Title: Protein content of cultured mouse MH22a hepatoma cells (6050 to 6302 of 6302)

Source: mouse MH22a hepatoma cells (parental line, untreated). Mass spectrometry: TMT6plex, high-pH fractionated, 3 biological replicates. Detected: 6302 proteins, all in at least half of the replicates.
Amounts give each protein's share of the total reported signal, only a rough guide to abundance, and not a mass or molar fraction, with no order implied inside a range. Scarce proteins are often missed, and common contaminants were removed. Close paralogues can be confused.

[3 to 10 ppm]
  Abhd16a [Q9Z1Q2]
  Acap3 [A2ADA6]
  Acy3 [Q91XE4]
  Adgrg3 [Q8R0T6]
  Alcam [E9Q3Q6]
  Ankrd26 [D3Z482]
  Aptx [Q7TQC5]
  Arap1 [Q4LDD4]
  Arel1 [E9PZX5]
  Arhgap23 [B1AQY2]
  Arid5b [Q8BM75]
  Ash1l [Q99MY8]
  Atg4c [Q811C2]
  Atl1 [Q8BH66]
  Atox1 [O08997]
  Bcl9 [Q9D219]
  Bfar [A0A0R4J040]
  Bpgm [P15327]
  Caap1 [Q8VDY9]
  Caprin2 [Q05A80]
  Caskin2 [Q8VHK1]
  Ccdc134 [Q8C7V8]
  Ccdc14 [Q8K2J4]
  Ccdc85c [E9Q6B2]
  Cdkal1 [Q91WE6]
  Cep135 [Q6P5D4]
  Cep164 [F7AUV3]
  Cep43 [Q66JX5]
  Cep68 [Q8C0D9]
  Cep76 [Q0VEJ0]
  Clcn4 [Q61418]
  Clec16a [H7BXB6]
  Cnpy4 [Q8BQ47]
  Cnst [Q8CBC4]
  Copz2 [Q9JHH9]
  Coq5 [Q9CXI0]
  Cpd [O89001]
  Cpt1c [Q8BGD5]
  Crocc2 [F6XLV1]
  Cst3 [P21460]
  Ct55 [Q14BQ3]
  Dcbld2 [Q91ZV3]
  Ddx3y [Q62095]
  Drap1 [D3YY09]
  Dtx3 [D3YV13]
  Dusp19 [Q8K4T5]
  Dvl3 [E9Q150]
  Dynlt2b [Q9CQ66]
  Ensa [P60840]
  Epc2 [Q8C0I4]
  Exosc3 [F6TGV1]
  Fam118a [Q91YN1]
  Fam118b [Q8C569]
  Fastkd1 [Q6DI86]
  Fbxo11 [Q7TPD1]
  Fbxo28 [Q8BIG4]
  Fgfr1op2 [Q9CRA9]
  Fiz1 [Q3TRV0]
  Fkbpl [O35450]
  Fnip1 [F6RJ64]
  Fntb [D3YWJ4]
  Folr1 [E9PXB5]
  Frmd4a [H3BIZ7]
  Fyttd1 [Q91Z49]
  Gan [Q8CA72]
  Gfpt2 [Q9Z2Z9]
  Gja1 [P23242]
  Glul [P15105]
  Gmip [Q6PGG2]
  Gpat3 [Q8C0N2]
  Grcc10 [O35127]
  Gtf3a [F6RCF6]
  Hdac10 [Q6P3E7]
  Hdhd2 [Q3UGR5]
  Hps6 [Q8BLY7]
  Hrh1 [B3Y5T0]
  Iffo1 [D3Z633]
  Ift172 [Q6VH22]
  Ift52 [Q62559]
  Ift56 [Q8BS45]
  Itgb1bp1 [O35671]
  Jag2 [Q9QYE5]
  Jph2 [Q9ET78]
  Kif16b [B1AVY7]
  Kifap3 [P70188]
  Klhl29 [Q80T74]
  Klhl36 [Q8R124]
  Lage3 [J3JS94]
  Lnx2 [Q91XL2]
  Lrch4 [Q921G6]
  Lrrc1 [G3X9W3]
  Ltbp4 [D3Z598]
  Lyz1 [A0A077S9N1]
  Mex3d [D3YTR3]
  Mier2 [Q3U3N0]
  Mrpl20 [Q9CQL4]
  Msantd4 [Q91YU3]
  Mterf1b [A0A096P6K7]
  Myadm [O35682]
  Myo19 [Q5SV80]
  Nek4 [Q6GTE9]
  Nfib [A2BG75]
  Notch2 [O35516]
  Nxf3 [Q4ZGD9]
  P3h1 [A2A7Q5]
  Pank2 [Q7M753]
  Parp3 [Q3ULW8]
  Pbx1 [P41778]
  Pex16 [Q91XC9]
  Phospho2 [Q9D9M5]
  Pik3ca [D3YY41]
  Pkp1 [P97350]
  Pole4 [E0CYA9]
  Polk [Q5Q9H7]
  Pot1a [Q3UXR7]
  Prelid3b [Q9CYY7]
  Prpf18 [Q8BM39]
  Pstpip1 [A0A0R4J0P5]
  Ptprj [A2AWF8]
  Pts [Q9R1Z7]
  Pym1 [Q8CHP5]
  Rab20 [P35295]
  Rab28 [Q3TWY9]
  Rab32 [Q0PD23]
  Rad54l2 [E9QKL0]
  Rap2c [Q8BU31]
  Rassf8 [Q8CJ96]
  Rchy1 [G3UWD8]
  Ring1 [O35730]
  Rrm2b [Q6PEE3]
  Rttn [Q8R4Y8]
  Rufy3 [A0A0G2JFT8]
  Septin4 [P28661]
  Sfxn2 [Q3UC14]
  Slc29a1 [Q9JIM1]
  Snapin [Q9Z266]
  Sp140 [F7DFN7]
  Spata2 [Q8K004]
  Ssna1 [Q9JJ94]
  Stk17b [Q8BG48]
  Styk1 [Q6J9G1]
  Tatdn3 [D3YXH9]
  Tcaim [G3X983]
  Tcf12 [Q61286]
  Tfeb [Q3UKG7]
  Ticrr [Q8BQ33]
  Tinf2 [Q8K1K3]
  Tmem245 [B1AZA5]
  Tmem259 [Q8CIV2]
  Tmem38b [Q9DAV9]
  Tpst2 [O88856]
  Trit1 [Q80UN9]
  Trmt13 [Q8BYH3]
  Trub2 [A2ARC1]
  Ttbk1 [Q6PCN3]
  Usp6nl [Q80XC3]
  Wdr24 [Q8CFJ9]
  Wdr47 [Q8CGF6]
  Wdr55 [Q9CX97]
  Wfikkn2 [Q7TQN3]
  Zbtb14 [Q08376]
  Zbtb33 [A2A3Z2]
  Zdhhc21 [Q9D270]
  Zer1 [Q80ZJ6]
  Zfc3h1 [B2RT41]
  Zfp316 [G3XA34]
  Zfp428 [H3BL05]
  Zfp64 [A2AQR4]
  Zfp646 [A0A0U1RNR6]
  Zftraf1 [P0DW87]
  Zhx3 [Q3UPQ8]
  Znf672 [Q99LH4]

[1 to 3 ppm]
  Ablim1 [E9Q9C0]
  Actr6 [A0A0R4J009]
  Adck3 [F7B1B6]
  Aebp2 [A0A0R4J0T6]
  Arhgap25 [Q8BYW1]
  Arvcf [P98203]
  Bicc1 [G3X8S6]
  Bicra [F8VPZ9]
  Btbd10 [E9Q6L8]
  Cblb [B9EKI5]
  Ccdc117 [Q6PB51]
  Ccdc50 [Q810U5]
  Chd9 [Q8BYH8]
  Cmtm7 [Q9ESD6]
  Cpeb4 [Q5SU48]
  Csnk1e [Q9JMK2]
  Csrnp1 [P59054]
  Ctu1 [Q99J10]
  Dcp2 [Q9CYC6]
  Dfna5 [D3YYP5]
  Dppa2 [B2RQ54]
  Ehhadh [Q9DBM2]
  Enkd1 [Q7TSV9]
  Exd2 [Q8VEG4]
  Exog [E9PZS5]
  Fam206a [F6ZCU9]
  Fam8a1 [Q3URQ4]
  Fbxo21 [Q8VDH1]
  Garem2 [Q6PAJ3]
  Gosr1 [O88630]
  Gpnmb [Q8BVA0]
  Grn [P28798]
  Gstm4 [Q8R5I6]
  Gstt2 [Q61133]
  Ift70b [B2RXA2]
  Jcad [B7ZN02]
  Katnbl1 [Q9CWJ3]
  Lcor [A4FTY7]
  Limch1 [D3YU22]
  Mmaa [Q8C7H1]
  Mtm1 [B1AW21]
  Ndufaf6 [A2AIL4]
  Npr1 [P18293]
  Oxnad1 [Q8VE38]
  Phf23 [B0QZH9]
  Piezo1 [E2JF22]
  Pkd2 [O35245]
  Polr3e [Q9CZT4]
  Ptov1 [A0A140LIC3]
  Ptprs [B0V2N1]
  Ralgapa2 [A0A0A0MQD7]
  Rassf1 [B0QZV7]
  Rest [Q8VIG1]
  Rgp1 [Q3TDM6]
  Rnf6 [Q9DBU5]
  Rpgrip1l [Q8CG73]
  Snrk [Q8VDU5]
  Spop [Q6ZWS8]
  Spry1 [Q53ZU1]
  Spty2d1 [Q68FG3]
  Sting1 [Q3TBT3]
  Supt20 [A0A0G2JEY3]
  Tecpr2 [Q3UH45]
  Trak2 [G3UYW9]
  Trim59 [D3Z0I5]
  Trim8 [Q99PJ2]
  Tuba1b [P05213]
  Twnk [Q8CIW5]
  Ulk1 [A0A0R4J0B3]
  Unc119 [B1AQD9]
  Wrn [O09053]
  Zc3h10 [Q8R205]
  Znf385a [Q8VD12]
  Znf496 [Q5SXI5]
  Znrd1 [G3UXD3]

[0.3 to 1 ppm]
  Acvrl1 [Q61288]
  Afmid [B1AQL0]
  Borcs6 [Q9D6W8]
  Ess2 [O70279]
  Glrx [Q3U6L3]
  Rbx1 [P62878]